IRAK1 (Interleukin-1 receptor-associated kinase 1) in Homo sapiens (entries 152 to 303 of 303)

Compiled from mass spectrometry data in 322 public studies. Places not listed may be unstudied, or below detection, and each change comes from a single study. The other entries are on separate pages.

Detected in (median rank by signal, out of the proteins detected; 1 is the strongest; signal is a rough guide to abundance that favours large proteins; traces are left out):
NCI-H2030 cells — no. 5000 of 7900 (1 study)
SK-N-BE(2) cells — no. 4900 of 7600 (1 study)
HUVEC — no. 5300 of 8900 (2 studies, 5200 to 5400)
1BR3-hTERT cells — no. 4800 of 7400 (1 study)
brain endothelial cells — no. 5200 of 8500 (1 study)
NALM-6 cells — no. 5100 of 8100 (1 study)
prostate cancer organoids — no. 4800 of 7100 (1 study)
LX-2 cells — no. 4900 of 7300 (2 studies, 4800 to 4900)
SW1990 cells — no. 4800 of 7000 (1 study)
prefrontal cortex — no. 5300 of 8500 (1 study)
lung — no. 5600 of 9800 (2 studies, 5500 to 5800)
lung endothelial cells — no. 5300 of 8500 (1 study)
microglia — no. 4900 of 7200 (1 study)
BE(2)-C cells — no. 5000 of 7400 (1 study)
SK-MEL-2 cells — no. 5200 of 8000 (1 study)
GSC456 glioblastoma stem cells — no. 4900 of 7000 (1 study)
DLD-1 cells — no. 5600 of 9300 (2 studies, 5600 to 5700)
293T cells (Homo sapiens with Severe acute respiratory syndrome coronavirus 2) — no. 5100 of 7600 (1 study)
mesenchymal stem cells — no. 5100 of 7500 (1 study)
293T cells — no. 5100 of 7600 (1 study)
induced neurons — no. 5200 of 7600 (1 study)
THP-1 macrophages (Homo sapiens with Vaccinia virus) — no. 5000 of 7200 (1 study)
Jurkat cells — no. 5200 of 7700 (5 studies, 4300 to 5700)
aortic endothelial cells — no. 5500 of 8600 (1 study)
valve interstitial cells — no. 5200 of 7600 (1 study)
LP-1 cells — no. 5500 of 8100 (1 study)
liver endothelial cells — no. 5600 of 8400 (1 study)
cardiac endothelial cells — no. 5700 of 8400 (1 study)
COR-L24 cells — no. 5700 of 8500 (1 study)
blood outgrowth endothelial cells — no. 5800 of 8300 (1 study)
Huh7 cells — no. 6400 of 10000 (2 studies, 6200 to 6700)
Merkel cell carcinoma xenograft tumor (Homo sapiens with Mus musculus) — no. 7500 of 11000 (1 study)

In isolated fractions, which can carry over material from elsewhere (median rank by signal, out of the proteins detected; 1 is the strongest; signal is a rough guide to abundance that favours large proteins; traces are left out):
HEK293 cells, polysome fractions 9-10 — no. 370 of 2900 (1 study)
HEK293 cells, polysome fractions 11-20 — no. 510 of 2300 (1 study)

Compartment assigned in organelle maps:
cytosol — SGBS adipocytes, SGBS preadipocytes
nucleus — CFBE41o- cells
actin cytoskeleton, cytosol — HEK293 cells

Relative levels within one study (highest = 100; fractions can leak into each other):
MDA-MB-468 cells 100, BT-549 cells 82, MDA-MB-453 cells 62, SUM185PE cells 57, down to HCC1599 cells 46
A375 cells 100, SK-MEL-1 cells 38, SH-4 cells 38, RPMI-7951 cells 37, down to SK-MEL-3 cells 26
NALL-1 cells 100, Kasumi-10 cells 96, ALL-PO cells 75, MOLT-16 cells 68, down to PF-382 cells 33
HEK293T cells 100, SK-N-AS cells 69, CAL-33 cells 62, Jurkat cells 36
HLF cells 100, HLE cells 98, PLC/PRF/5 cells 79, HuH-1 cells 79, down to Hep3B cells 15
NCI-H1975 cells 100, SK-MEL-147 cells 88, MCF7 cells 86, K562 cells 80, down to SK-MEL-2 cells 40
AsPC-1 cells 100, PANC-1 cells 72, MIA PaCa-2 cells 66, Panc 10.05 cells 55, down to HPAC cells 29
HLF cells 100, HLE cells 99, PLC/PRF/5 cells 80, HuH-1 cells 79, down to Hep3B cells 15

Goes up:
human ASC/TERT1 adipose-derived mesenchymal stem cells carrying an empty vector | osteogenic induction for 14 days vs growth medium (day 0), mock control cells | 3.2x (n=3)
human ASC/TERT1 adipose-derived mesenchymal stem cells carrying a control shRNA vector | osteogenic induction for 14 days vs growth medium (day 0), control shRNA cells | 3x (n=3)
human BT-549 breast cancer cells vs human MCF-10A breast epithelial cells | BT-549 triple-negative breast cancer cells vs non-tumorigenic MCF-10A cells | 12x (n=9)
human Calu-3 cells | SARS-CoV-2 infection (24 h) vs mock | 1.5x (n=3)
normal human dermal fibroblasts cultured in vitro | conversion into adipocyte-like cells vs non-converted fibroblasts | 9.4x (n=6)
crude chromatin fraction of human HEK293 cells | heat shock vs control | 2.9x (n=3)
crude chromatin fraction of human HEK293 cells | heat shock followed by recovery vs control | 2.2x (n=3)
mitochondria isolated from human HEK293 cells | MG132 vs untreated, in wild type | 2.1x (n=3)
mitochondria isolated from human HEK293 cells | GTPBP8 knockout vs wild type | 2.4x (n=3)
human hiPSC-derived Ngn2-induced neurons vs human hiPSCs | Ngn2-induced neurons (18 days) vs hiPSCs | 4.8x (n=2)
H9 human embryonic stem cells differentiating into induced neurons by NGN2 induction | day 6 vs day 0 of neuronal differentiation | 1.4x (n=2)
H9 human embryonic stem cells differentiating into induced neurons by NGN2 induction | day 8 vs day 0 of neuronal differentiation | 2.8x (n=2)
H9 human embryonic stem cells differentiating into induced neurons by NGN2 induction | day 10 vs day 0 of neuronal differentiation | 1.6x (n=2)
H9 human embryonic stem cells differentiating into induced neurons by NGN2 induction | day 12 vs day 0 of neuronal differentiation | 1.7x (n=2)
human iPSC-derived cells carrying doxycycline-inducible NGN2, cultured feeder-free | day 7 of neuronal induction vs undifferentiated iPSCs | 3.6x (n=3)
human iPSC-derived cells carrying doxycycline-inducible NGN2, cultured feeder-free | day 14 of neuronal induction vs undifferentiated iPSCs | 3.8x (n=3)
human iPSC-derived endothelial cells vs human induced pluripotent stem cells | iPSC-derived endothelial cells (day 21) vs undifferentiated iPSCs | 3x (n=3)
human K029A melanoma cells | chronic BRAF-inhibitor resistant vs parental, both DMSO-treated | 4.2x (n=3)
human LNCaP prostate cancer cells vs human RWPE-1 benign prostate epithelial cells | LNCaP prostate cancer cells vs benign RWPE-1 cells, both in MEM | 1.7x (n=3)
human MCF-7 breast cancer cells | FGF4 (24 h) vs control | 1.7x (n=3)
human MCF7 breast cancer cells | long-term estrogen-deprived (LTED) vs parental, both serum-starved and unstimulated | 3.1x (n=3)
human MCF7 breast cancer cells | tamoxifen-resistant (TAMR) vs parental, both serum-starved and unstimulated | 2.5x (n=3)
human MCF7 breast cancer cells | long-term estrogen-deprived (LTED) cells in their own estrogen-free medium vs parental cells in normal medium | 3.3x (n=3)
human MCF7 breast cancer cells | tamoxifen-resistant (TAMR) cells with 4-hydroxytamoxifen vs parental cells in normal medium | 2.3x (n=3)
human MCF7 breast cancer cells | long-term estrogen deprivation vs parental regular medium | 4.1x (n=3)
human MDA-MB-231 breast cancer cells | actinomycin D (18 h) vs untreated | 1.8x (n=5)
human primary myoblasts from quadriceps muscle | Zika virus Pf13 (48 h) vs mock-infected | quantified only in Pf13 48 h (n=3)
human PC3 prostate cancer cells vs human RWPE-1 benign prostate epithelial cells | PC3 prostate cancer cells vs benign RWPE-1 cells, both in MEM | 1.8x (n=3)

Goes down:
human A549-ACE2 cells | SARS-CoV-2 infection (24 h) vs mock | 2.9x (n=4)
primary B cells isolated from human peripheral blood and cultured | EBV infection (14 days) vs uninfected | 1.9x (n=3)
primary B cells isolated from human peripheral blood and cultured | EBV infection (28 days) vs uninfected | 2.2x (n=3)
patient-derived GNS166 glioma stem cells cultured as adherent neural stem cell cultures | 5 µM FRB44 vs untreated | 2x (n=4)
patient-derived GNS166 glioma stem cells cultured as adherent neural stem cell cultures | 5 µM FRB56 vs untreated | 2x (n=4)
human HEK293T cells | NDUFAF1 knockout vs wild type | 1.5x (n=3)
human HEK293T cells | MG132 vs DMSO in complete medium | 1.7x (n=4)
human HMC3 microglial cells | Torin2 (24 h) vs DMSO | 2.2x (n=3)
proliferative early-passage human IMR90 lung fibroblasts | DMAG-17 (3 days) vs untreated | 2.8x (n=3)
human induced pluripotent stem cells 201B7 vs human dermal fibroblasts HDF1388 in culture | iPSC 201B7 vs parental dermal fibroblasts | 4x (n=3)
human Ff-I01 iPSCs differentiated into hepatocyte-like cells in 2D culture | day 13 of differentiation vs day 0 iPSCs | 2x (n=3)
human Ff-I01 iPSCs differentiated into hepatocyte-like cells in 2D culture | day 17 of differentiation vs day 0 iPSCs | 2.2x (n=2)
human Ff-I01 iPSCs differentiated into hepatocyte-like cells in 2D culture | day 21 of differentiation vs day 0 iPSCs | 1.9x (n=3)
human jejunal enteroids derived from adult stem cells | apical-out suspension culture vs Matrigel culture, both in differentiation medium for 6 days | 2.2x (n=4)
human MCF10A cells | TGF-β1 (10 days) vs untreated | 1.3x (n=2)
human MM.1S multiple myeloma cells | E14 (1 µM, 18 h) vs DMSO | 1.7x (n=4)
human N/TERT keratinocytes grown on fibronectin-coated dishes for 96 h | HPV8 E7 expression vs empty vector | 1.7x (n=6)
human PaTu-8902 pancreatic cancer cells | 500 nM brequinar (7 days) vs DMSO | 1.5x (n=3)
human PaTu-8902 pancreatic cancer cells | 5 uM brequinar (7 days) vs DMSO | 1.9x (n=3)
human SH-SY5Y neuroblastoma cells | differentiated vs undifferentiated, wild type | quantified only in Undiff WT (n=3)
human SW620 colorectal adenocarcinoma cells vs human SW480 colorectal adenocarcinoma cells | SW620 vs SW480 cells | 1.5x (n=3)

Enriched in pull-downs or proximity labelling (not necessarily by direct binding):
anti-FLAG pull-downs from human 293FT cells | FLAG-SPSB1 pull-down vs empty vector pull-down | quantified only in SPSB1 bait (n=4)
anti-FLAG pull-downs from human 293GP cells | FLAG-RSK3 pull-down vs empty FLAG vector pull-down | quantified only in FLAG-RSK3 (n=3)
streptavidin pull-downs of biotinylated proteins from human HCT116 cells | BioID2-CLUH vs GFP-BioID2 | quantified only in BioID2-CLUH (n=3)
GFP-Trap pull-downs from human HEK-293 T-REx Flp-In cells | GFP-METTL9 pull-down vs GFP alone | 12x (n=3)
anti-HA immunoprecipitates from human HEK293 cells stably expressing GFP or HA-tagged mouse iRhom2 | wild-type iRhom2-3xHA pull-down vs GFP control | 2.2x (n=3)
streptavidin pull-downs of biotinylated proteins from human HEK293 Flp-In T-REx cells carrying BirA*-FLAG-HDLBP | BirA*-FLAG-HDLBP induced (doxycycline) vs uninduced, both with biotin | quantified only in HDLBP BioID (n=2)
streptavidin pull-downs of biotinylated proteins from human HEK293 cells expressing BioID2 fusions | nsp1-BioID2 pull-down vs BioID2-HA control pull-down | 5.5x (n=2)
anti-FLAG pull-downs from human Flp-In T-REx HEK293 cells inducibly expressing V5-FLAG-tagged GCase or empty vector | wild-type GCase pull-down vs empty vector control | 6.7x (n=2)
anti-FLAG pull-downs from human Flp-In T-REx HEK293 cells inducibly expressing V5-FLAG-tagged GCase or empty vector | E326K GCase pull-down vs empty vector control | 6.7x (n=2)
anti-FLAG pull-downs from human Flp-In T-REx HEK293 cells inducibly expressing V5-FLAG-tagged GCase or empty vector | L444P GCase pull-down vs empty vector control | 6.7x (n=2)
streptavidin pull-downs of biotinylated proteins from human HEK293 Flp-In T-REx cells | BioID2-RPA3 pull-down vs parental cells without bait, untreated | quantified only in RPA3 untreated (n=3)
Halo-tag affinity purifications from transiently transfected human 293T cells | Halo-SAP25 1-200 pull-down vs Halo alone | quantified only in SAP25 1-200 (n=2)
Halo-tag affinity purifications from transiently transfected human 293T cells | Halo-SAP25 del110-119 pull-down vs Halo alone | quantified only in SAP25 del110-119 (n=3)
streptavidin pull-downs from human HEK293T cells transiently expressing BirA* fusion proteins | BirA*-LSD1 pull-down vs BirA*-NLS | 3.5x (n=3)
streptavidin pull-downs from human HEK293T cells transiently expressing BirA* fusion proteins | HDAC1-BirA* pull-down vs BirA*-NLS | 4x (n=3)
streptavidin pull-downs from human HEK293T cells transiently expressing BirA* fusion proteins | BirA*-CoREST1 pull-down vs BirA*-NLS | 2.5x (n=3)
streptavidin pull-downs from human HEK293T cells transiently expressing BirA* fusion proteins | BirA*-PHF21A pull-down vs BirA*-NLS | 4x (n=3)
human 293T cells expressing APEX2 alone or APEX2-tagged ER exit site components | APEX2-SEC12 vs APEX2 alone, in TECPR2 mutant cells | quantified only in MUT SEC12 (n=4)
human 293T cells expressing APEX2 alone or APEX2-tagged ER exit site components | APEX2-SEC24A vs APEX2 alone, in TECPR2 mutant cells | quantified only in MUT SEC24A (n=4)
human 293T cells expressing APEX2 alone or APEX2-tagged ER exit site components | APEX2-SEC31A vs APEX2 alone, in TECPR2 mutant cells | quantified only in MUT SEC31A (n=4)
streptavidin pull-downs of biotinylated proteins from human HEK-293T cells transduced with lentiviral constructs | TurboID::SQSTM1 pull-down vs TurboID alone | 9.9x (n=4)
streptavidin pull-downs from methanol-fixed human HEK293T cells expressing profilin 1 variants, labelled in trans with antibody-APEX2 | SunTag-tagged PFN1 G118V vs untagged PFN1 G118V | quantified only in G118V SunTag (n=3)
anti-HA pull-downs from human HT29 colorectal cancer cells with doxycycline-induced transgene | POU5F1B-HA pull-down vs GFP control | 2.1x (n=3)
probe-labelled proteins enriched by NeutrAvidin pull-down from human Jurkat cells | probe XO44 (2 µM, 1 h) vs DMSO | 21x (n=3)
streptavidin BioID pull-downs from human LX-2 hepatic stellate cells | BirA-TAZ pull-down vs BirA empty | quantified only in BirA-TAZ (n=3)
streptavidin pull-downs from human MV4-11 cells | XO44 probe vs DMSO without probe | quantified only in MV4-11 XO44 (n=2)
XO44 probe pull-downs from human MV4-11 cells | XO44 probe vs no-probe vehicle | quantified only in Probe only (n=2)
XO44 probe pull-downs from human MV4-11 cells | XO44 probe vs no probe | quantified only in Probe only (n=2)
XO44 probe pull-downs from human MV4-11 cells | 1 µM XO44 probe vs no probe (DMSO only) | quantified only in Probe only (n=2)
streptavidin pull-downs from human NB4 promyelocytic leukemia cells differentiated with ATRA for 7 days | BirA-KINDLIN3 vs wild type, both with biotin | 8.5x (n=3)
streptavidin pull-downs from human RPE1 cells | XO44 probe vs DMSO without probe | quantified only in RPE1 XO44 (n=2)
streptavidin pull-downs of biotinylated proteins from human RPE1 cells stably expressing mCherry-p62 | miniTurbo-mCherry-p62 proximity labelling vs mCherry-p62 without miniTurbo | 2.6x (n=4)
anti-GFP pull-downs from human U2OS cells | GFP-VPS4a pull-down vs GFP control pull-down | 4.3x (n=3)

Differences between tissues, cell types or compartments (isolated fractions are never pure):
Homo sapiens A549 cells | late vs early endosomes, infected without amphotericin B | 2.2x higher (n=3)
Homo sapiens CD4+ T cells | nucleus vs cytosol, resting cells | 3.4x lower (n=3)
Homo sapiens CD4+ T cells | membrane/organelle fraction vs cytosol, resting cells | 2.9x lower (n=3)
Homo sapiens | hepatic stellate cells vs hepatocytes | 9.5x higher (n=3)
Homo sapiens | HLE cells vs PH5CH hepatocytes | 2x higher (n=3)
Homo sapiens | hiPS cells vs HEK293 cells, both carrying inducible KRAB-dCas9 | 11x lower (n=3)

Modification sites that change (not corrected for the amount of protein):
S110 phosphorylation (P51617): human BT-474 cells | 10% serum (10 min) vs untreated | 4.3x higher (n=4)
S110 phosphorylation (P51617): human cardiac myocytes (HCM) in culture | 10% serum (10 min) vs untreated | 2.3x higher (n=4)
S110 phosphorylation (P51617): human DLD-1 cells | 10% serum (10 min) vs untreated | 4.7x higher (n=4)
S110 phosphorylation (P51617): human ML-1 cells | 10% serum (10 min) vs untreated | 3.1x higher (n=4)
S131 phosphorylation (P51617): human BT-474 cells | 10% serum (10 min) vs untreated | 1.7x higher (n=4)
S131 phosphorylation (P51617): human cardiac myocytes (HCM) in culture | 10% serum (10 min) vs untreated | 4.7x higher (n=4)
S131 phosphorylation (P51617): human DLD-1 cells | 10% serum (10 min) vs untreated | 2.1x higher (n=4)
S131 phosphorylation (P51617): human HaCaT cells | 10% serum (10 min) vs untreated | 2.1x higher (n=4)
S131 phosphorylation (P51617): human HepG2 cells | 10% serum (10 min) vs untreated | 3.1x higher (n=4)
S131 phosphorylation (P51617): human ML-1 cells | 10% serum (10 min) vs untreated | 3.6x higher (n=4)
S131 phosphorylation (P51617): human skin-derived mast cells cultured from skin | SCF (8 min) vs untreated | quantified only in SCF 8 min (n=3)
S131 phosphorylation (P51617): human skin-derived mast cells cultured from skin | SCF (30 min) vs untreated | quantified only in SCF 30 min (n=3)
S131 phosphorylation (P51617): human skin-derived mast cells cultured from foreskin tissue | SCF (8 min) vs untreated | quantified only in SCF 8 min (n=3)
S131 phosphorylation (P51617): human skin-derived mast cells cultured from foreskin tissue | SCF (30 min) vs untreated | quantified only in SCF 30 min (n=3)
S131 phosphorylation (P51617): human SW837 colorectal cancer cells | MRTX1257 (24 h) vs DMSO | 1.3x lower (n=4)
S131 phosphorylation (P51617): human SW837 colorectal cancer cells | MRTX1257 (72 h) vs DMSO | 1.3x lower (n=4)
S556 phosphorylation (P51617): human ML-1 cells | 10% serum (10 min) vs untreated | 1.9x lower (n=4)
S588 phosphorylation (P51617): human retinal pigment epithelial cells | okadaic acid vs untreated | 1.3x higher (n=3)
S591 phosphorylation (P51617): human retinal pigment epithelial cells | okadaic acid vs untreated | 2x higher (n=3)